**Salmo salar Alpha-2-macroglobulin-like (LOC106612536)**

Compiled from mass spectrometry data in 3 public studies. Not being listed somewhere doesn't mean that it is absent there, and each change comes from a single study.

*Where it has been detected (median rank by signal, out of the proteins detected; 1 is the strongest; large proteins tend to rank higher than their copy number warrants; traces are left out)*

blood serum — #18 of 440 (1 study)
blood plasma — #22 of 370 (1 study)
pituitary gland — #510 of 9400 (1 study)
medulla oblongata — #2100 of 9100 (1 study)
telencephalon — #2100 of 9700 (1 study)
optic tectum — #2100 of 9400 (1 study)
cerebellum — #2100 of 9300 (1 study)